Title: Mus musculus Dut Deoxyuridine 5'-triphosphate nucleotidohydrolase [Q9CQ43]

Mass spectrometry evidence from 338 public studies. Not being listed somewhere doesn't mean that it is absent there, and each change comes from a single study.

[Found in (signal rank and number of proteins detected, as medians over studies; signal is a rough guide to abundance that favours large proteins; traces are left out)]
lung adenocarcinoma cells: rank 200 of 5500 (1 study)
hepatoma cells: rank 270 of 8600 (1 study)
retinal progenitor cells: rank 240 of 4700 (1 study)
thymus: rank 320 of 8000 (1 study)
pancreatic epithelial cells: rank 270 of 5400 (1 study)
cytotoxic T cells: rank 310 of 6600 (5 studies, 250 to 350)
neuroblastoma tumor: rank 350 of 8200 (2 studies, 320 to 380)
RIL-175 cells: rank 170 of 1900 (1 study)
blood progenitor cells: rank 400 of 8300 (1 study)
pre-B cells: rank 260 of 3100 (1 study)
CGR8 cells: rank 380 of 6000 (1 study)
activated splenocytes: rank 350 of 5000 (1 study)
preCFU-E bone marrow progenitors: rank 350 of 4400 (1 study)
embryo: rank 400 of 5700 (1 study)
posterior presomitic mesoderm: rank 490 of 7400 (1 study)
Hepa 1-6 cells: rank 440 of 6100 (2 studies, 110 to 780)
Pfa1 cells: rank 370 of 4100 (1 study)
femur: rank 510 of 6200 (1 study)
pancreatic cancer cells: rank 540 of 7100 (1 study)
somites: rank 580 of 7500 (1 study)
anterior presomitic mesoderm: rank 590 of 7500 (1 study)
head: rank 520 of 5800 (1 study)
forearm bone: rank 560 of 6400 (1 study)
neural progenitor cells: rank 420 of 3700 (2 studies, 400 to 440)
Ba/F3 cells: rank 490 of 4900 (3 studies, 310 to 700)
T-cell blasts: rank 450 of 4100 (1 study)
embryonic stem cells: rank 500 of 5000 (18 studies, middle half 390 to 790)
embryonic cerebral cortex: rank 580 of 6200 (2 studies, 300 to 850)
Hoxb8 progenitor cells: rank 510 of 4800 (1 study)
Pfa1 embryonic fibroblasts: rank 320 of 1900 (1 study)
neocortex: rank 550 of 5100 (1 study)
pelvis: rank 600 of 6100 (1 study)
MPC3 cells: rank 400 of 2500 (1 study)
hematopoietic progenitor cells: rank 690 of 6600 (1 study)
pluripotent stem cells: rank 710 of 7000 (1 study)
GT1-7 cells: rank 520 of 3700 (1 study)
bone marrow stromal cells: rank 260 of 800 (1 study)
T cells: rank 740 of 6100 (3 studies, 220 to 1700)
spermatogonia: rank 670 of 4600 (1 study)
preMegE bone marrow progenitors: rank 650 of 4200 (1 study)
AML cells: rank 790 of 5600 (1 study)
cardiac outflow tract: rank 850 of 6200 (1 study)
small cell lung cancer cells: rank 820 of 5700 (1 study)
lung tumor-derived cells: rank 460 of 1800 (1 study)
BV-2 cells: rank 870 of 6000 (3 studies, 460 to 1100)
spleen: rank 980 of 7500 (7 studies, 220 to 2300)
bone marrow: rank 600 of 2600 (5 studies, 430 to 1500)
embryonic fibroblasts: rank 940 of 6400 (15 studies, middle half 630 to 1600)
Renca cells: rank 370 of 920 (1 study)
cancer-associated fibroblasts: rank 930 of 5500 (1 study)
calvaria: rank 860 of 4600 (1 study)
γδT17 cells: rank 1000 of 6100 (1 study)
MH22a cells: rank 1000 of 6300 (1 study)
lineage-negative bone marrow cells: rank 820 of 4000 (1 study)
testis: rank 1000 of 5900 (7 studies, 300 to 1800)
fibroblasts: rank 1000 of 6400 (2 studies, 430 to 1700)
mIMCD-3 cells: rank 910 of 4700 (1 study)
oocytes and preimplantation embryos: rank 680 of 2600 (1 study)
LM3 cells: rank 1000 of 5800 (1 study)
mast cells: rank 1100 of 6600 (1 study)
CD8+ T cells: rank 1100 of 6600 (10 studies, middle half 420 to 2200)
induced regulatory T cells: rank 890 of 3800 (1 study)
NCU10K cells: rank 880 of 3600 (1 study)
muscle stem cells: rank 1300 of 6900 (1 study)
C2C12 cells: rank 1200 of 6100 (2 studies, 870 to 1500)
kidney medullary cells: rank 1000 of 4200 (1 study)
reticulocytes: rank 710 of 2000 (1 study)
KPK cells: rank 960 of 3700 (1 study)
Th2 cells: rank 1300 of 7200 (2 studies, 1300 to 1400)
IMG microglial cells: rank 1400 of 7700 (2 studies, 1200 to 1700)
oocytes: rank 750 of 2000 (3 studies, 220 to 900)
left ventricle: rank 1200 of 4900 (4 studies, 930 to 1300)
NIH-3T3 cells: rank 1100 of 4300 (5 studies, 380 to 2700)
hematopoietic stem cells: rank 1200 of 4900 (2 studies, 690 to 1700)
iKras PDAC cells: rank 1200 of 5100 (1 study)
RAW264.7 cells: rank 1000 of 3600 (2 studies, 870 to 1200)
cardiomyocytes: rank 1300 of 5500 (3 studies, 320 to 2100)
intestinal crypts: rank 1100 of 4100 (1 study)
primary myoblasts: rank 1300 of 5000 (2 studies, 970 to 1500)
spinal cord stem cell cultures: rank 1200 of 4900 (1 study)
right ventricle: rank 1300 of 4900 (3 studies, 1100 to 1400)
CT26 cells: rank 830 of 2100 (1 study)
Th17 cells: rank 1400 of 6000 (1 study)
ovary: rank 1600 of 6900 (2 studies, 540 to 2600)
immortalized bone marrow-derived macrophages: rank 1200 of 3900 (4 studies, 840 to 1700)
skin fibroblasts: rank 1400 of 5400 (1 study)
cortical projection neurons: rank 730 of 1400 (1 study)
left atrium: rank 1400 of 5300 (2 studies, 1000 to 1800)
B16 cells: rank 1500 of 5600 (1 study)
KP-1 cells: rank 1200 of 3600 (1 study)
heart left ventricle: rank 1400 of 5000 (3 studies, 1300 to 2600)
right atrium: rank 1500 of 5500 (2 studies, 1100 to 2000)
AML12 cells: rank 1300 of 4100 (3 studies, 1000 to 2300)
NSC-34 cells: rank 1700 of 6300 (1 study)
tail tendon: rank 1000 of 2300 (1 study)
lymph node T cells: rank 1800 of 7000 (1 study)
LLC cells: rank 1600 of 5500 (1 study)
bEnd.3 cells: rank 1600 of 5600 (1 study)
CD4+ T cells: rank 1800 of 7100 (6 studies, 250 to 3800)
gastruloids: rank 1600 of 5000 (1 study)
RAW264.7 cells (Mus musculus with Streptococcus suis): rank 1200 of 2800 (1 study)
MIN6 cells: rank 1800 of 5600 (2 studies, 660 to 2900)
spinal cord neural stem cells: rank 1800 of 5400 (1 study)
cortical cultures: rank 1300 of 2700 (2 studies, 240 to 2300)
heart: rank 1600 of 4100 (22 studies, middle half 1200 to 2100)
blood basophils: rank 1500 of 3700 (1 study)
intestinal epithelial cells: rank 2200 of 7300 (1 study)
bone marrow inflammatory monocytes: rank 2100 of 6700 (1 study)
intestine: rank 2000 of 6000 (4 studies, 1300 to 3200)
colon: rank 2300 of 7500 (5 studies, 1400 to 3400)
activated B cells: rank 2300 of 7800 (2 studies, 1300 to 3300)
small intestine: rank 2200 of 6900 (1 study)
bone marrow monocytes: rank 1800 of 4100 (1 study)
C2C12 myotubes: rank 2000 of 5300 (2 studies, 910 to 3100)
thoracic aorta: rank 2600 of 7900 (1 study)
lung fibroblasts: rank 2500 of 7100 (1 study)
cerebellum: rank 2200 of 4700 (2 studies, 1200 to 3200)
Hoxb8-derived neutrophils: rank 2000 of 3900 (1 study)
blood plasma: rank 1600 of 2400 (1 study)
spleen T cells: rank 1900 of 3300 (1 study)
cortical cultures (Mus musculus with Human alphaherpesvirus 1): rank 2100 of 4100 (1 study)
N9 microglia: rank 2700 of 6300 (1 study)
heart infarct border zone: rank 1900 of 2900 (1 study)
Neuro-2a cells: rank 2600 of 5500 (2 studies, 940 to 4300)
bone marrow-derived macrophages: rank 2800 of 6300 (4 studies, 2500 to 3800)
splenic red pulp macrophages: rank 2900 of 6400 (1 study)
pericytes: rank 2500 of 5000 (1 study)
ML-1 cells: rank 3000 of 7000 (1 study)
skeletal muscle: rank 3000 of 6500 (3 studies, 2300 to 3400)
glomerulus: rank 3200 of 7400 (2 studies, 2700 to 3700)
pancreatic islets: rank 2900 of 5900 (3 studies, 1800 to 3200)
marginal zone B cells: rank 2600 of 4900 (1 study)
splenic marginal zone B cells: rank 2600 of 4900 (1 study)
naive CD8+ T cells: rank 2600 of 4700 (2 studies, 2500 to 2700)
kidney: rank 3100 of 6700 (8 studies, middle half 2800 to 4200)
mini-oocytes: rank 3000 of 6000 (1 study)
brain: rank 3100 of 6700 (8 studies, middle half 2300 to 4400)
brown adipose tissue: rank 2600 of 4700 (5 studies, 1900 to 3900)
hepatocytes: rank 3200 of 6600 (3 studies, 1100 to 4200)
small intestine epithelium: rank 2800 of 4900 (1 study)
cortical neurons: rank 3300 of 6500 (4 studies, 2000 to 5200)
astrocytes: rank 3200 of 6200 (1 study)
back skin: rank 2500 of 3600 (1 study)
dentate gyrus: rank 2900 of 4700 (1 study)
B cells: rank 3500 of 6800 (2 studies, 3500 to 3600)
Paneth cells: rank 3000 of 4600 (1 study)
retina: rank 3400 of 6100 (3 studies, 2700 to 4100)
full-grown oocytes: rank 2900 of 4200 (1 study)
spleen B cells: rank 3400 of 5900 (2 studies, 3100 to 3700)
liver: rank 3600 of 6300 (28 studies, middle half 3000 to 4200)
hypothalamus: rank 3600 of 6200 (2 studies)
lung: rank 3900 of 7100 (6 studies, 2500 to 5200)
cortical astrocytes: rank 3700 of 6500 (1 study)
thalamus: rank 4400 of 8800 (1 study)
stomach: rank 4200 of 8000 (2 studies, 4100 to 4300)
epididymal white adipose tissue: rank 3900 of 6700 (2 studies, 3300 to 4500)
cortex: rank 3900 of 6700 (1 study)
pancreas: rank 4300 of 7900 (1 study)
podocytes: rank 4200 of 7400 (1 study)
hippocampus: rank 4100 of 7000 (6 studies, 3200 to 5000)
kidney tubules: rank 4000 of 6600 (1 study)
brain endothelial cells: rank 4000 of 6400 (2 studies, 3200 to 4700)
subcutaneous adipose tissue: rank 4800 of 8700 (1 study)
visceral adipose tissue: rank 5000 of 8700 (1 study)
peritoneal macrophages: rank 4700 of 6800 (1 study)
cerebral cortex: rank 5100 of 7800 (2 studies, 4500 to 5600)
forebrain: rank 5100 of 7600 (1 study)
gonadal white adipocytes: rank 5300 of 7600 (1 study)
primary neurons: rank 5800 of 9200 (1 study)
striatum: rank 5400 of 7800 (1 study)

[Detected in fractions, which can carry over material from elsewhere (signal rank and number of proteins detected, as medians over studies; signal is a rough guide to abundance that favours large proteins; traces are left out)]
cytotoxic T cells, culture medium: rank 46 of 1000 (1 study)
MIN6 cells, culture medium: rank 120 of 1100 (1 study)
pancreatic cancer cell lines, culture medium: rank 120 of 650 (1 study)
bone marrow c-Kit+ cells, culture medium: rank 200 of 1000 (1 study)
embryonic stem cells, nucleus: rank 420 of 4200 (1 study)
stem cells, chromatin: rank 570 of 4300 (1 study)
MC38 cells, culture medium: rank 370 of 1800 (1 study)
iKras PDAC cells, OOPS organic phase: rank 490 of 2600 (1 study)
heart, mitochondria: rank 450 of 2200 (2 studies, 210 to 680)
bone marrow, cytoplasm: rank 900 of 7300 (1 study)
embryonic stem cells, chromatin: rank 940 of 7900 (1 study)
mesothelial cells, cytosol: rank 760 of 4200 (1 study)
frontal cortex, synaptosomes: rank 670 of 3000 (1 study)
cancer-associated fibroblasts, culture medium: rank 780 of 3400 (1 study)
C2C12 cells, cytoplasm: rank 1200 of 6900 (1 study)
T-cell blasts, T-cell immunological synaptosomes: rank 860 of 3300 (1 study)
bone marrow, membranes: rank 1400 of 8500 (1 study)
T-cell blasts, exosomes: rank 1000 of 3500 (1 study)
small intestinal epithelial cells, cytosol: rank 1200 of 4900 (1 study)
mesothelial cells, membranes: rank 1400 of 6000 (1 study)
bone marrow neutrophils, neutrophil extracellular traps (Mus musculus with SFTS virus): rank 1200 of 4200 (1 study)
small intestinal epithelial cells, membranes: rank 1500 of 6400 (1 study)
hippocampus, synaptosomes: rank 1700 of 8100 (1 study)
bone marrow neutrophils, neutrophil extracellular traps: rank 1300 of 4600 (1 study)
cerebral cortex, synaptosomes: rank 2200 of 8100 (1 study)

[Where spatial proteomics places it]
cytosol (UniProt gives nucleus): RAW264.7 cells
nucleus: liver

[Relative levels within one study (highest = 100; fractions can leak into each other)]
right ventricle 100, left ventricle 96, left atrium 60, right atrium 46
BV-2 cells 100, cultured microglia 3, microglia 1
bone marrow 100, spleen 62, heart 39, kidney 16, down to brain 10

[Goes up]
primary B cells from mouse lymph nodes, activated in culture; LPS + IL-4 stimulation vs naive: 11× (n=3)
primary B cells from mouse lymph nodes; activated vs naive: 7× (n=3)
CD19+ B cells sorted from lymph nodes of adult C57BL/6 mice; LPS and IL-4 (24 h) vs naive: 7.3× (n=3)
B cells purified from lymph nodes of adult C57BL/6 mice; anti-CD40 (40 h) vs naive: 7.1× (n=3)
B cells purified from lymph nodes of adult C57BL/6 mice; anti-CD40 + IL-4 (40 h) vs naive: 17× (n=3)
B cells purified from lymph nodes of adult C57BL/6 mice; anti-IgM (40 h) vs naive: 31× (n=3)
B cells purified from lymph nodes of adult C57BL/6 mice; anti-IgM + anti-CD40 (40 h) vs naive: 38× (n=3); this study has 2 more such comparisons
Ly6C-high CD11b-low monocytes (homeostatic osteoclast precursors) sorted from bone marrow of mice; chronic inflammation vs control, in CD11b-low precursors: 1.6× (n=4)
flow-sorted bone marrow neutrophils of adult mice; Candida albicans infection (5 days) vs PBS injection: 3.6× (n=3)
CD8+ T cells from wild-type mice; CD3/CD28 stimulation for 48 h vs not stimulated, Foxk1 knockout: 22× (n=4)
mouse embryonic fibroblasts and early iPSC colonies during reprogramming with Yamanaka factors; day 3 vs day 0 of reprogramming, wild-type: 2.4× (n=3)
mouse E14Tg2a embryonic stem cells; serum/LIF steady state vs 2iL ground state: 1.6× (n=3)
mouse E14Tg2a embryonic stem cells; epiblast-like stem cells (72 h) vs 2iL ground state: 1.9× (n=3)
epiblast-like cells differentiated for 48 h from mouse J1 embryonic stem cells vs naive mouse J1 embryonic stem cells cultured in 2i/LIF; epiblast-like cells (48 h differentiation) vs naive embryonic stem cells, both wild type: 2.8× (n=3)
mouse embryonic stem cell-derived gastruloids; 48 h vs 0 h: 3× (n=3)
mouse embryonic stem cell-derived gastruloids; 72 h vs 0 h: 2.9× (n=3)
mouse embryonic stem cell-derived gastruloids; 96 h vs 0 h: 2.6× (n=3)
mouse embryonic stem cell-derived gastruloids; 120 h vs 0 h: 2.2× (n=3)
organic phase (non-RNA-bound) protein fraction (OOPS) of mouse iKras pancreatic ductal adenocarcinoma cells; Kras G12D induction (doxycycline 24 h) vs uninduced: 1.5× (n=8)
mouse kidney medullary (KM) cells; ethanol vs untreated, in wild-type cells: 1.8× (n=3)
quiescent primary lung fibroblasts from mice, grown to confluence in culture; 32 °C vs 37 °C, both in 350 mOsm/l medium: 1.4× (n=2)
cultured primary mouse mast cells; IL-4 and IL-33 vs untreated: 2.2× (n=4)
SILAC heavy-labelled mouse MIN6 insulinoma cells; obese-mouse adipocyte EVs (ultracentrifugation) vs vehicle: 1.6× (n=4)
naive CD4+ T cells purified from spleens of mice; 24 h activation with anti-CD3/CD28 vs resting, young mice: 47× (n=3)
retina of Oat mutant mouse line; Oat knockout vs heterozygous: 1.8× (n=4)

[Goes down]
splenic B cells from Cd23-cre mice activated for 24 h on CD40L-expressing feeder cells with IL-4; Eif4a1 knockout vs wild type: 2.6× (n=3)
splenic follicular B cells from mice, sorted and activated in culture with anti-IgM and IL-4 for 24 h; Myc knockout vs control: 1.9× (n=3)
primary B cells from mouse lymph nodes, activated in culture; rapamycin vs no rapamycin, both with anti-IgM + anti-CD40 + IL-4: 1.7× (n=3)
primary B cells from mouse lymph nodes; MYCi361 vs untreated, both activated: 3.4× (n=3)
mouse Ba/F3 cells expressing FLT3-ITD with the insertion in the juxtamembrane domain; quizartinib (24 h) vs untreated: 2.7× (n=4)
mouse Ba/F3 cells expressing FLT3-ITD with the insertion in the tyrosine kinase domain; quizartinib (24 h) vs untreated: 2.8× (n=4)
subcellular fractions of mouse Ba/F3 cells expressing FLT3-ITD in the juxtamembrane domain; midostaurin (100 nM, 24 h) vs untreated: 2.1× (n=3)
single pre-implantation mouse embryos; mTOR inhibitor (5 days) vs normal E4.5: 2.6× (n=4)
tibial bone marrow of adult male C57BL/6JCrl mice; adenine-induced chronic kidney disease vs control diet, both vehicle-treated: 2× (n=5)
C2C12 mouse myoblast cells; Zbed6 knockout vs wild type: 1.9×
cultured mouse cells with mutant ZNG1 vs cultured mouse cells with wild-type ZNG1; ZNG1 mutant vs wild type, both with Beng50: 2.2× (n=4)
mouse embryonic fibroblasts and early iPSC colonies during reprogramming with Yamanaka factors; CYLD-deficient vs wild-type, day 3 of reprogramming: 2.5× (n=3)
mouse embryonic fibroblasts and early iPSC colonies during reprogramming with Yamanaka factors; CYLD-deficient vs wild-type, day 4 of reprogramming: 1.9× (n=3)
ultrapure mitochondria isolated from hearts of 17-week-old mice; Ssbp1 knockout vs control: 2.1× (n=5)
heart tissue of mice; heterozygous Chchd10 mutant knock-in vs wild type: 2.1× (n=4)
Percoll-purified mitochondria from hearts of mice; Tfam knockout vs control: 1.7× (n=2)
Percoll-purified mitochondria from hearts of mice; Mterf4 knockout vs control: 3.5× (n=4)
Percoll-purified mitochondria from hearts of mice; Lrpprc knockout vs control: 1.9× (n=3)
Percoll-purified mitochondria from hearts of mice; Twnk knockout vs control: 1.7× (n=3)
Percoll-purified mitochondria from hearts of mice; Lrpprc knockout vs control at 7 weeks of age: 1.5× (n=4)
heart tissue of mice; Barth syndrome model vs wild type, both given solvent: 3.2× (n=3)
hearts of mice; AAV wild-type Rbm20 vs PBS, in wild-type mice: 1.4× (n=4)
neutrophils differentiated from mouse Hoxb8 cells for 4 days vs mouse Hoxb8 cell-derived progenitors, before differentiation; day 4 neutrophils vs day 0 progenitors, control cells: 5.3× (n=3)
kidney of C57BL/6J mice; 4 weeks vs 1 week of age: 1.7× (n=10)
liver of C57BL/6J mice; 4 weeks vs 1 week of age: 1.8× (n=10)
quiescent primary lung fibroblasts from mice, grown to confluence in culture; 450 mOsm/l medium vs 350 mOsm/l control, both at 37 °C: 1.5× (n=2)
macrophages differentiated in culture from mouse Hoxb8 progenitors with M-CSF; LPS (100 ng/ml, 24 h) vs untrained: 1.6× (n=4)
macrophages differentiated in culture from mouse Hoxb8 progenitors with M-CSF; poly(I:C) (10 µg/ml, 24 h) vs untrained: 1.5× (n=4)
allograft tumors of mouse melanoma cells grown in C57BL/6 mice; Ndufs4 knockout vs non-targeting control: 2.6× (n=4)
neocortex lysate of CD-1 mice; E15.5 vs E14: 2.5× (n=3)
neocortex lysate of CD-1 mice; P0 vs E17: 2.5× (n=3)
mouse NIH/3T3 fibroblasts; cycloheximide vs control: 3.3× (n=4)
oocytes isolated from mouse ovaries; postnatal day 5 vs day 2: 6.3× (n=6)
oocytes isolated from mouse ovaries; postnatal day 10 vs day 5: 1.5× (n=6)
pancreatic islets of female mice; beta-cell Vps41 knockout vs floxed control: 1.6× (n=3)
primary myoblasts isolated from mouse gastrocnemius muscle and expanded in culture; ERK inhibitor (24 h) vs DMSO: 2.2× (n=3)
back skin of adult mice; imiquimod with vehicle gel vs vehicle gel only: 1.5× (n=6)
spleen of C57BL/6J mice; 4 weeks vs 1 week of age: 2.4× (n=10)
spleen of C57BL/6J mice; 8 weeks vs 4 weeks of age: 2.7× (n=10)
splenic B cells from adult C57BL/6J mice; fluvastatin pre-treatment vs none, both LPS + IL-4 in normal medium: 1.5× (n=4)

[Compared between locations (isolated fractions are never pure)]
extracellular vesicles from mouse 4T1 breast cancer cells; MoVes vs small EVs: 2.2× higher (n=3)
extracellular vesicles from mouse 4T1 breast cancer cells; MoVes vs large EVs: 1.5× higher (n=3)
Mus musculus bone marrow monocytes; CD11b-high vs CD11b-low precursors, both from control mice: 2.9× lower (n=4)
FACS-sorted cells from mouse embryonic stem cell-derived gastruloids; RFP-positive vs reporter-negative cells: 1.7× lower (n=3)
Mus musculus; kidney vs brain: 1.7× higher (n=2)
Mus musculus nuclear extract; kidney vs liver, ZT4: 1.7× higher (n=3)
Mus musculus nuclear extract; kidney vs liver, ZT7: 2.1× higher (n=3)
heart tissue of mice; left atrium vs left ventricle: 1.6× lower (n=3)
Mus musculus; pDC vs cDC1: 2.5× lower (n=4)
Mus musculus; preCFU-E vs preMegE, both wild type: 2× higher (n=3)
heart tissue of mice; right atrium vs right ventricle: 2.1× lower (n=3)
Mus musculus T-cell blasts; TIS vs parental cell lysate: 4.1× lower (n=3)
Mus musculus T-cell blasts; exosomes vs parental cell lysate: 9.7× lower (n=3)
Mus musculus T-cell blasts; exosomes vs parental cell lysate: 2.4× lower (n=3)

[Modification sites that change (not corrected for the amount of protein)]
S153 phosphorylation (Q9CQ43): mouse Ba/F3 cells expressing FLT3-ITD with the insertion in the juxtamembrane domain; quizartinib (24 h) vs untreated: 2.6× lower (n=4)
T149 phosphorylation (Q9CQ43): ULK1/ULK2 double knockout mouse embryonic fibroblasts; HBSS starvation (1 h) vs fed DMEM, in ULK1-re-expressing cells: 1.6× higher (n=5)